Os05g0496500, Latex-abundant protein in Oryza sativa

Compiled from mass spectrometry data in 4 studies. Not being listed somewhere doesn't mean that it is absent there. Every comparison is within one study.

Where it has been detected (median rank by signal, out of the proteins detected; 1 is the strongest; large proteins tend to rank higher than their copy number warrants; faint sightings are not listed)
- cultured cells | #630 of 1900 (1 study)
- leaf | #1600 of 7700 (2 studies, 1300 to 1900)
- seed | #2400 of 6000 (1 study)
- shoot (Oryza sativa with Rhizoctonia solani) | #2600 of 4300 (1 study)
- shoot | #2800 of 4300 (1 study)